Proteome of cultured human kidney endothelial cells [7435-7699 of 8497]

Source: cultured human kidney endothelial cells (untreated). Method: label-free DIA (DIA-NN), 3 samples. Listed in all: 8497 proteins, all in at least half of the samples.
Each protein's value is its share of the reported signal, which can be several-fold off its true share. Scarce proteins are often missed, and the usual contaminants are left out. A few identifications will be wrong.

| rank | gene | name | share (ppm) | detected in |
| --- | --- | --- | --- | --- |
| 7435 | KIF20A | Kinesin-like protein KIF20A | 2.6 | 3/3 |
| 7436 | ACTR3B | Actin-related protein 3B | 2.6 | 3/3 |
| 7437 | CDK5RAP2 | CDK5 regulatory subunit-associated protein 2 | 2.6 | 3/3 |
| 7438 | NUDT11 | Diphosphoinositol polyphosphate phosphohydrolase 3-beta | 2.6 | 2/3 |
| 7439 | YDJC | Carbohydrate deacetylase | 2.6 | 3/3 |
| 7440 | DVL1 | Segment polarity protein dishevelled homolog DVL-1 | 2.5 | 3/3 |
| 7441 | CCDC117 | Coiled-coil domain-containing protein 117 | 2.5 | 3/3 |
| 7442 | TBC1D16 | TBC1 domain family member 16 | 2.5 | 3/3 |
| 7443 | KIF21A | Kinesin-like protein KIF21A | 2.5 | 3/3 |
| 7444 | SNRNP48 | U11/U12 small nuclear ribonucleoprotein 48 kDa protein | 2.5 | 3/3 |
| 7445 | SEMA4D | Semaphorin-4D | 2.5 | 2/3 |
| 7446 | SPOP | Speckle-type POZ protein | 2.5 | 3/3 |
| 7447 | GCHFR | GTP cyclohydrolase 1 feedback regulatory protein | 2.5 | 3/3 |
| 7448 | DACH1 | Dachshund homolog 1 | 2.5 | 3/3 |
| 7449 | SLC35B3 | Adenosine 3'-phospho 5'-phosphosulfate transporter 2 | 2.5 | 3/3 |
| 7450 | PDCD7 | Programmed cell death protein 7 | 2.5 | 3/3 |
| 7451 | TRUB2 | Pseudouridylate synthase TRUB2, mitochondrial | 2.5 | 3/3 |
| 7452 | HELLS | Lymphoid-specific helicase | 2.5 | 3/3 |
| 7453 | MARCHF7 | E3 ubiquitin-protein ligase MARCHF7 | 2.5 | 3/3 |
| 7454 | TOP3A | DNA topoisomerase 3-alpha | 2.5 | 3/3 |
| 7455 | TSTD2 | Thiosulfate sulfurtransferase/rhodanese-like domain-containing protein 2 | 2.5 | 3/3 |
| 7456 | IL18R1 | Interleukin-18 receptor 1 | 2.5 | 3/3 |
| 7457 | IFNGR1 | Interferon gamma receptor 1 | 2.5 | 3/3 |
| 7458 | ABRAXAS1 | BRCA1-A complex subunit Abraxas 1 | 2.5 | 3/3 |
| 7459 | TAPT1 | Transmembrane anterior posterior transformation protein 1 homolog | 2.5 | 3/3 |
| 7460 | OAF | Out at first protein homolog | 2.5 | 3/3 |
| 7461 | KLF2 | Krueppel-like factor 2 | 2.5 | 2/3 |
| 7462 | ALDH1L1/ALDH1L2 | Cytosolic 10-formyltetrahydrofolate dehydrogenase | 2.5 | 3/3 |
| 7463 | KIAA0930 | Uncharacterized protein KIAA0930 | 2.5 | 3/3 |
| 7464 | NCBP2AS2 | Protein NCBP2AS2 | 2.5 | 3/3 |
| 7465 | MTERF3 | Transcription termination factor 3, mitochondrial | 2.5 | 3/3 |
| 7466 | ZRSR2P1/ZRSR2 | U2 small nuclear ribonucleoprotein auxiliary factor 35 kDa subunit-related protein 1 | 2.5 | 3/3 |
| 7467 | TDRP | Testis development-related protein | 2.5 | 3/3 |
| 7468 | PAFAH2 | Platelet-activating factor acetylhydrolase 2, cytoplasmic | 2.5 | 3/3 |
| 7469 | RINL | Ras and Rab interactor-like protein | 2.5 | 3/3 |
| 7470 | CLCN6 | H(+)/Cl(-) exchange transporter 6 | 2.5 | 3/3 |
| 7471 | PIGQ | Phosphatidylinositol N-acetylglucosaminyltransferase subunit Q | 2.5 | 3/3 |
| 7472 | DIXDC1 | Dixin | 2.5 | 3/3 |
| 7473 | STBD1 | Starch-binding domain-containing protein 1 | 2.5 | 3/3 |
| 7474 | KLHL36 | Kelch-like protein 36 | 2.5 | 3/3 |
| 7475 | MPLKIP | M-phase-specific PLK1-interacting protein | 2.5 | 3/3 |
| 7476 | GNG2 | Guanine nucleotide-binding protein G(I)/G(S)/G(O) subunit gamma-2 | 2.5 | 3/3 |
| 7477 | KAT14 | Cysteine-rich protein 2-binding protein | 2.5 | 3/3 |
| 7478 | ANKRD12 | Ankyrin repeat domain-containing protein 12 | 2.5 | 3/3 |
| 7479 | SMCR8 | Guanine nucleotide exchange protein SMCR8 | 2.5 | 3/3 |
| 7480 | DBNDD1 | Dysbindin domain-containing protein 1 | 2.5 | 3/3 |
| 7481 | CAMKK1 | Calcium/calmodulin-dependent protein kinase kinase 1 | 2.5 | 3/3 |
| 7482 | RMDN2 | Regulator of microtubule dynamics protein 2 | 2.5 | 3/3 |
| 7483 | AKR1C2/AKR1C1 | Aldo-keto reductase family 1 member C2 | 2.5 | 2/3 |
| 7484 | YJU2B | Probable splicing factor YJU2B | 2.5 | 3/3 |
| 7485 | GSTCD | Glutathione S-transferase C-terminal domain-containing protein | 2.5 | 3/3 |
| 7486 | GPRC5B | G-protein coupled receptor family C group 5 member B | 2.5 | 3/3 |
| 7487 | UBE2E2 | Ubiquitin-conjugating enzyme E2 E2 | 2.4 | 3/3 |
| 7488 | CLMN | Calmin | 2.4 | 3/3 |
| 7489 | FBXO9 | F-box only protein 9 | 2.4 | 3/3 |
| 7490 | ZNF644 | Zinc finger protein 644 | 2.4 | 3/3 |
| 7491 | CBX8 | Chromobox protein homolog 8 | 2.4 | 3/3 |
| 7492 | NPR2 | Atrial natriuretic peptide receptor 2 | 2.4 | 3/3 |
| 7493 | CEP76 | Centrosomal protein of 76 kDa | 2.4 | 3/3 |
| 7494 | GTF2A2 | Transcription initiation factor IIA subunit 2 | 2.4 | 3/3 |
| 7495 | PLEKHB2 | Pleckstrin homology domain-containing family B member 2 | 2.4 | 3/3 |
| 7496 | USP18 | Ubl carboxyl-terminal hydrolase 18 | 2.4 | 3/3 |
| 7497 | PIK3CG | Phosphatidylinositol 4,5-bisphosphate 3-kinase catalytic subunit gamma isoform | 2.4 | 3/3 |
| 7498 | AP1AR | AP-1 complex-associated regulatory protein | 2.4 | 3/3 |
| 7499 | CFAP36 | Cilia- and flagella-associated protein 36 | 2.4 | 3/3 |
| 7500 | PTGS2 | Prostaglandin G/H synthase 2 | 2.4 | 2/3 |
| 7501 | GATA3 | Trans-acting T-cell-specific transcription factor GATA-3 | 2.4 | 3/3 |
| 7502 | FOSL2 | Fos-related antigen 2 | 2.4 | 3/3 |
| 7503 | TADA2B | Transcriptional adapter 2-beta | 2.4 | 3/3 |
| 7504 | DPH7 | Diphthine methyltransferase | 2.4 | 3/3 |
| 7505 | IGSF8 | Immunoglobulin superfamily member 8 | 2.4 | 3/3 |
| 7506 | PCDHGB5 | Protocadherin gamma-B5 | 2.4 | 3/3 |
| 7507 | ZNF511 | Zinc finger protein 511 | 2.4 | 3/3 |
| 7508 | PWWP2A | PWWP domain-containing protein 2A | 2.4 | 3/3 |
| 7509 | MSL2 | E3 ubiquitin-protein ligase MSL2 | 2.4 | 3/3 |
| 7510 | VLDLR | Very low-density lipoprotein receptor | 2.4 | 3/3 |
| 7511 | CXCR4 | C-X-C chemokine receptor type 4 | 2.4 | 2/3 |
| 7512 | LTBR | Tumor necrosis factor receptor superfamily member 3 | 2.4 | 3/3 |
| 7513 | MAST3 | Microtubule-associated serine/threonine-protein kinase 3 | 2.4 | 3/3 |
| 7514 | EDEM1 | ER degradation-enhancing alpha-mannosidase-like protein 1 | 2.4 | 3/3 |
| 7515 | KANSL1 | KAT8 regulatory NSL complex subunit 1 | 2.4 | 3/3 |
| 7516 | SHCBP1 | SHC SH2 domain-binding protein 1 | 2.4 | 3/3 |
| 7517 | ART4 | Ecto-ADP-ribosyltransferase 4 | 2.4 | 2/3 |
| 7518 | MSL1 | Male-specific lethal 1 homolog | 2.4 | 3/3 |
| 7519 | CKAP2 | Cytoskeleton-associated protein 2 | 2.4 | 3/3 |
| 7520 | PABIR1 | PPP2R1A-PPP2R2A-interacting phosphatase regulator 1 | 2.4 | 3/3 |
| 7521 | REXO1 | RNA exonuclease 1 homolog | 2.4 | 3/3 |
| 7522 | ENTPD6 | Ectonucleoside triphosphate diphosphohydrolase 6 | 2.4 | 3/3 |
| 7523 | LDB1 | LIM domain-binding protein 1 | 2.4 | 3/3 |
| 7524 | GLRX2 | Glutaredoxin-2, mitochondrial | 2.4 | 3/3 |
| 7525 | HMGXB4 | HMG domain-containing protein 4 | 2.4 | 3/3 |
| 7526 | HERPUD2 | Homocysteine-responsive endoplasmic reticulum-resident ubiquitin-like domain member 2 protein | 2.4 | 3/3 |
| 7527 | IBTK | Inhibitor of Bruton tyrosine kinase | 2.4 | 3/3 |
| 7528 | THBS3 | Thrombospondin-3 | 2.4 | 3/3 |
| 7529 | TTC33 | Tetratricopeptide repeat protein 33 | 2.4 | 3/3 |
| 7530 | HGFAC | Hepatocyte growth factor activator serine protease | 2.4 | 3/3 |
| 7531 | BTN3A3 | Butyrophilin subfamily 3 member A3 | 2.4 | 3/3 |
| 7532 | ETV3 | ETS translocation variant 3 | 2.4 | 3/3 |
| 7533 | DGKH | Diacylglycerol kinase eta | 2.4 | 3/3 |
| 7534 | RPGR | X-linked retinitis pigmentosa GTPase regulator | 2.4 | 2/3 |
| 7535 | INPP5B | Type II inositol 1,4,5-trisphosphate 5-phosphatase | 2.4 | 3/3 |
| 7536 | ZNF48 | Zinc finger protein 48 | 2.3 | 3/3 |
| 7537 | BBS1 | BBSome complex member BBS1 | 2.3 | 3/3 |
| 7538 | WDCP | WD repeat and coiled-coil-containing protein | 2.3 | 3/3 |
| 7539 | ZNF444 | Zinc finger protein 444 | 2.3 | 3/3 |
| 7540 | MTFMT | Methionyl-tRNA formyltransferase, mitochondrial | 2.3 | 3/3 |
| 7541 | RNF10 | E3 ubiquitin-protein ligase RNF10 | 2.3 | 3/3 |
| 7542 | RFX2 | DNA-binding protein RFX2 | 2.3 | 2/3 |
| 7543 | WRN | Bifunctional 3'-5' exonuclease/ATP-dependent helicase WRN | 2.3 | 3/3 |
| 7544 | TAF3 | Transcription initiation factor TFIID subunit 3 | 2.3 | 3/3 |
| 7545 | SIK2 | Serine/threonine-protein kinase SIK2 | 2.3 | 3/3 |
| 7546 | CDR2 | Cerebellar degeneration-related protein 2 | 2.3 | 3/3 |
| 7547 | ABHD13 | Protein ABHD13 | 2.3 | 3/3 |
| 7548 | HOMER1 | Homer protein homolog 1 | 2.3 | 2/3 |
| 7549 | PRMT7 | Protein arginine N-methyltransferase 7 | 2.3 | 3/3 |
| 7550 | THSD7A | Thrombospondin type-1 domain-containing protein 7A | 2.3 | 3/3 |
| 7551 | CYTH3 | Cytohesin-3 | 2.3 | 3/3 |
| 7552 | ING1 | Inhibitor of growth protein 1 | 2.3 | 3/3 |
| 7553 | LMBR1 | Limb region 1 protein homolog | 2.3 | 3/3 |
| 7554 | HBP1 | HMG box-containing protein 1 | 2.3 | 3/3 |
| 7555 | FBRS | Probable fibrosin-1 | 2.3 | 3/3 |
| 7556 | GDF6 | Growth/differentiation factor 6 | 2.3 | 2/3 |
| 7557 | EDRF1 | Erythroid differentiation-related factor 1 | 2.3 | 3/3 |
| 7558 | BANP | Protein BANP | 2.3 | 3/3 |
| 7559 | NRSN2 | Neurensin-2 | 2.3 | 3/3 |
| 7560 | OPHN1 | Oligophrenin-1 | 2.3 | 3/3 |
| 7561 | HOXD8 | Homeobox protein Hox-D8 | 2.3 | 3/3 |
| 7562 | LRR1 | Leucine-rich repeat protein 1 | 2.3 | 3/3 |
| 7563 | RASAL3 | RAS protein activator like-3 | 2.3 | 2/3 |
| 7564 | CSGALNACT2 | Chondroitin sulfate N-acetylgalactosaminyltransferase 2 | 2.3 | 3/3 |
| 7565 | NTAQ1 | Protein N-terminal glutamine amidohydrolase | 2.3 | 3/3 |
| 7566 | BRF1 | Transcription factor IIIB 90 kDa subunit | 2.3 | 3/3 |
| 7567 | SLC39A1 | Zinc transporter ZIP1 | 2.3 | 3/3 |
| 7568 | MCTP1 | Multiple C2 and transmembrane domain-containing protein 1 | 2.3 | 3/3 |
| 7569 | DSCC1 | Sister chromatid cohesion protein DCC1 | 2.3 | 3/3 |
| 7570 | ZBTB38 | Zinc finger and BTB domain-containing protein 38 | 2.3 | 3/3 |
| 7571 | DGKE | Diacylglycerol kinase epsilon | 2.3 | 3/3 |
| 7572 | OSCP1 | Protein OSCP1 | 2.3 | 3/3 |
| 7573 | NAV2 | Neuron navigator 2 | 2.3 | 3/3 |
| 7574 | EEF2KMT | Protein-lysine N-methyltransferase EEF2KMT | 2.3 | 3/3 |
| 7575 | SMPD2 | Sphingomyelin phosphodiesterase 2 | 2.3 | 3/3 |
| 7576 | HECA | Headcase protein homolog | 2.3 | 3/3 |
| 7577 | FAM151B | Protein FAM151B | 2.3 | 3/3 |
| 7578 | NCR3LG1 | Natural cytotoxicity triggering receptor 3 ligand 1 | 2.3 | 3/3 |
| 7579 | TRMT44 | Probable tRNA (uracil-O(2)-)-methyltransferase | 2.3 | 3/3 |
| 7580 | IFT88 | Intraflagellar transport protein 88 homolog | 2.3 | 3/3 |
| 7581 | KCNAB1 | Voltage-gated potassium channel subunit beta-1 | 2.3 | 2/3 |
| 7582 | PIBF1 | Progesterone-induced-blocking factor 1 | 2.3 | 3/3 |
| 7583 | PLEKHA8 | Pleckstrin homology domain-containing family A member 8 | 2.3 | 3/3 |
| 7584 | CDPF1 | Cysteine-rich DPF motif domain-containing protein 1 | 2.3 | 3/3 |
| 7585 | PUSL1 | tRNA pseudouridine synthase-like 1 | 2.3 | 3/3 |
| 7586 | SMURF1 | E3 ubiquitin-protein ligase SMURF1 | 2.3 | 2/3 |
| 7587 | CALHM2 | Calcium homeostasis modulator protein 2 | 2.3 | 3/3 |
| 7588 | TAF1 | Transcription initiation factor TFIID subunit 1 | 2.3 | 3/3 |
| 7589 | SCAI | Protein SCAI | 2.2 | 3/3 |
| 7590 | MTO1 | 5-taurinomethyluridine-[tRNA] synthase subunit MTO1, mitochondrial | 2.2 | 3/3 |
| 7591 | MAGI3 | Membrane-associated guanylate kinase, WW and PDZ domain-containing protein 3 | 2.2 | 3/3 |
| 7592 | RXRA/RXRB | Retinoic acid receptor RXR-alpha | 2.2 | 3/3 |
| 7593 | DNAJC25 | DnaJ homolog subfamily C member 25 | 2.2 | 3/3 |
| 7594 | PHLDA3 | Pleckstrin homology-like domain family A member 3 | 2.2 | 3/3 |
| 7595 | ADCY4 | Adenylate cyclase type 4 | 2.2 | 3/3 |
| 7596 | SPATA2L | Spermatogenesis-associated protein 2-like protein | 2.2 | 3/3 |
| 7597 | TLK1 | Serine/threonine-protein kinase tousled-like 1 | 2.2 | 3/3 |
| 7598 | GINM1 | Glycoprotein integral membrane protein 1 | 2.2 | 3/3 |
| 7599 | METTL8 | tRNA N(3)-cytidine methyltransferase METTL8, mitochondrial | 2.2 | 3/3 |
| 7600 | IRAK2 | Interleukin-1 receptor-associated kinase-like 2 | 2.2 | 3/3 |
| 7601 | HACD4 | Very-long-chain (3R)-3-hydroxyacyl-CoA dehydratase 4 | 2.2 | 3/3 |
| 7602 | STARD4 | StAR-related lipid transfer protein 4 | 2.2 | 3/3 |
| 7603 | MBLAC1 | Metallo-beta-lactamase domain-containing protein 1 | 2.2 | 3/3 |
| 7604 | JADE2 | E3 ubiquitin-protein ligase Jade-2 | 2.2 | 3/3 |
| 7605 | UBN2 | Ubinuclein-2 | 2.2 | 3/3 |
| 7606 | PGK2 | Phosphoglycerate kinase 2 | 2.2 | 3/3 |
| 7607 | TRANK1 | TPR and ankyrin repeat-containing protein 1 | 2.2 | 3/3 |
| 7608 | TLR4 | Toll-like receptor 4 | 2.2 | 3/3 |
| 7609 | OGFRL1 | Opioid growth factor receptor-like protein 1 | 2.2 | 3/3 |
| 7610 | FAT1 | Protocadherin Fat 1 | 2.2 | 3/3 |
| 7611 | PROS1 | Vitamin K-dependent protein S | 2.2 | 3/3 |
| 7612 | MNT | Max-binding protein MNT | 2.2 | 3/3 |
| 7613 | MEX3B | RNA-binding protein MEX3B | 2.2 | 3/3 |
| 7614 | IKBKE | Inhibitor of nuclear factor kappa-B kinase subunit epsilon | 2.2 | 3/3 |
| 7615 | PRMT6 | Protein arginine N-methyltransferase 6 | 2.2 | 3/3 |
| 7616 | EGFR | Epidermal growth factor receptor | 2.2 | 3/3 |
| 7617 | UBXN8 | UBX domain-containing protein 8 | 2.2 | 3/3 |
| 7618 | SKA1 | SKA complex subunit 1 | 2.2 | 3/3 |
| 7619 | MAML1 | Mastermind-like protein 1 | 2.2 | 3/3 |
| 7620 | TMCC1 | Transmembrane and coiled-coil domains protein 1 | 2.2 | 3/3 |
| 7621 | EIF4E3 | Eukaryotic translation initiation factor 4E type 3 | 2.2 | 3/3 |
| 7622 | SIPA1L1 | Signal-induced proliferation-associated 1-like protein 1 | 2.2 | 3/3 |
| 7623 | ARL5A | ADP-ribosylation factor-like protein 5A | 2.2 | 3/3 |
| 7624 | MBTPS1 | Membrane-bound transcription factor site-1 protease | 2.2 | 3/3 |
| 7625 | PEX12 | Peroxisome assembly protein 12 | 2.2 | 3/3 |
| 7626 | KLRG1 | Killer cell lectin-like receptor subfamily G member 1 | 2.2 | 3/3 |
| 7627 | ZWINT | Outer kinetochore KNL1 complex subunit ZWINT | 2.2 | 3/3 |
| 7628 | LRRC28 | Leucine-rich repeat-containing protein 28 | 2.2 | 3/3 |
| 7629 | FOXP4 | Forkhead box protein P4 | 2.2 | 3/3 |
| 7630 | RAPGEF5 | Rap guanine nucleotide exchange factor 5 | 2.2 | 2/3 |
| 7631 | UBXN2A | UBX domain-containing protein 2A | 2.2 | 3/3 |
| 7632 | FBXW2 | F-box/WD repeat-containing protein 2 | 2.1 | 3/3 |
| 7633 | KIT | Mast/stem cell growth factor receptor Kit | 2.1 | 3/3 |
| 7634 | FUT4 | Alpha-(1,3)-fucosyltransferase 4 | 2.1 | 3/3 |
| 7635 | IL17RA | Interleukin-17 receptor A | 2.1 | 3/3 |
| 7636 | APPBP2 | Amyloid protein-binding protein 2 | 2.1 | 3/3 |
| 7637 | SPECC1 | Cytospin-B | 2.1 | 3/3 |
| 7638 | FAM83D | Protein FAM83D | 2.1 | 3/3 |
| 7639 | MALT1 | Mucosa-associated lymphoid tissue lymphoma translocation protein 1 | 2.1 | 3/3 |
| 7640 | CINP | Cyclin-dependent kinase 2-interacting protein | 2.1 | 3/3 |
| 7641 | ZHX1 | Zinc fingers and homeoboxes protein 1 | 2.1 | 3/3 |
| 7642 | ATXN7L3 | Ataxin-7-like protein 3 | 2.1 | 3/3 |
| 7643 | GPBP1 | Vasculin | 2.1 | 3/3 |
| 7644 | SERPINE2 | Glia-derived nexin | 2.1 | 3/3 |
| 7645 | TYMP | Thymidine phosphorylase | 2.1 | 3/3 |
| 7646 | WRAP73 | WD repeat-containing protein WRAP73 | 2.1 | 3/3 |
| 7647 | BLTP3A | Bridge-like lipid transfer protein family member 3A | 2.1 | 3/3 |
| 7648 | ANKRD1 | Ankyrin repeat domain-containing protein 1 | 2.1 | 2/3 |
| 7649 | FBXO2 | F-box only protein 2 | 2.1 | 3/3 |
| 7650 | MBD4 | Methyl-CpG-binding domain protein 4 | 2.1 | 3/3 |
| 7651 | NAV3 | Neuron navigator 3 | 2.1 | 3/3 |
| 7652 | SLC41A3 | Solute carrier family 41 member 3 | 2.1 | 3/3 |
| 7653 | NYNRIN | Protein NYNRIN | 2.1 | 3/3 |
| 7654 | FGFR1OP2 | FGFR1 oncogene partner 2 | 2.1 | 3/3 |
| 7655 | B3GNT8 | UDP-GlcNAc:betaGal beta-1,3-N-acetylglucosaminyltransferase 8 | 2.1 | 3/3 |
| 7656 | TPRA1 | Transmembrane protein adipocyte-associated 1 | 2.1 | 3/3 |
| 7657 | ANKIB1 | Ankyrin repeat and IBR domain-containing protein 1 | 2.1 | 3/3 |
| 7658 | NFE2L1 | Endoplasmic reticulum membrane sensor NFE2L1 | 2.1 | 3/3 |
| 7659 | HMGN4 | High mobility group nucleosome-binding domain-containing protein 4 | 2.1 | 3/3 |
| 7660 | FANCI | Fanconi anemia group I protein | 2.1 | 3/3 |
| 7661 | PRICKLE1 | Prickle-like protein 1 | 2.1 | 3/3 |
| 7662 | FBXL7 | F-box/LRR-repeat protein 7 | 2.1 | 3/3 |
| 7663 | RBM23 | Probable RNA-binding protein 23 | 2.1 | 3/3 |
| 7664 | SGCB | Beta-sarcoglycan | 2.1 | 3/3 |
| 7665 | GRK6 | G protein-coupled receptor kinase 6 | 2.1 | 3/3 |
| 7666 | LRP5 | Low-density lipoprotein receptor-related protein 5 | 2.1 | 3/3 |
| 7667 | ERO1B | ERO1-like protein beta | 2.1 | 3/3 |
| 7668 | MED26 | Mediator of RNA polymerase II transcription subunit 26 | 2 | 3/3 |
| 7669 | MEF2A/MEF2C/MEF2D | Myocyte-specific enhancer factor 2A | 2 | 3/3 |
| 7670 | SFT2D2 | Vesicle transport protein SFT2B | 2 | 3/3 |
| 7671 | SIKE1 | Suppressor of IKBKE 1 | 2 | 3/3 |
| 7672 | DUSP4 | Dual specificity protein phosphatase 4 | 2 | 3/3 |
| 7673 | ITFG2 | KICSTOR complex protein ITFG2 | 2 | 3/3 |
| 7674 | KLF3 | Krueppel-like factor 3 | 2 | 3/3 |
| 7675 | ADCY3 | Adenylate cyclase type 3 | 2 | 3/3 |
| 7676 | RGCC | Regulator of cell cycle RGCC | 2 | 3/3 |
| 7677 | NIBAN1 | Protein Niban 1 | 2 | 3/3 |
| 7678 | MAP3K6 | Mitogen-activated protein kinase kinase kinase 6 | 2 | 3/3 |
| 7679 | SHB | SH2 domain-containing adapter protein B | 2 | 3/3 |
| 7680 | AMIGO2 | Amphoterin-induced protein 2 | 2 | 3/3 |
| 7681 | ADGRE5 | Adhesion G protein-coupled receptor E5 | 2 | 3/3 |
| 7682 | C1orf43 | Protein C1orf43 | 2 | 3/3 |
| 7683 | BAZ2B | Bromodomain adjacent to zinc finger domain protein 2B | 2 | 3/3 |
| 7684 | PTOV1 | Prostate tumor-overexpressed gene 1 protein | 2 | 3/3 |
| 7685 | PHF12 | PHD finger protein 12 | 2 | 3/3 |
| 7686 | ZBTB1 | Zinc finger and BTB domain-containing protein 1 | 2 | 3/3 |
| 7687 | CYP2S1 | Cytochrome P450 2S1 | 2 | 3/3 |
| 7688 | STARD3 | StAR-related lipid transfer protein 3 | 2 | 3/3 |
| 7689 | PAGR1 | PAXIP1-associated glutamate-rich protein 1 | 2 | 3/3 |
| 7690 | LIMS2 | LIM and senescent cell antigen-like-containing domain protein 2 | 2 | 2/3 |
| 7691 | NOTCH4 | Neurogenic locus notch homolog protein 4 | 2 | 3/3 |
| 7692 | WWP1 | NEDD4-like E3 ubiquitin-protein ligase WWP1 | 2 | 3/3 |
| 7693 | SULT1E1 | Sulfotransferase 1E1 | 2 | 2/3 |
| 7694 | MILR1 | Allergin-1 | 2 | 2/3 |
| 7695 | EDN1 | Endothelin-1 | 2 | 3/3 |
| 7696 | TBC1D25 | TBC1 domain family member 25 | 2 | 3/3 |
| 7697 | PXMP4 | Peroxisomal membrane protein 4 | 2 | 3/3 |
| 7698 | TNFRSF1B | Tumor necrosis factor receptor superfamily member 1B | 2 | 3/3 |
| 7699 | PTGIS | Prostacyclin synthase | 2 | 3/3 |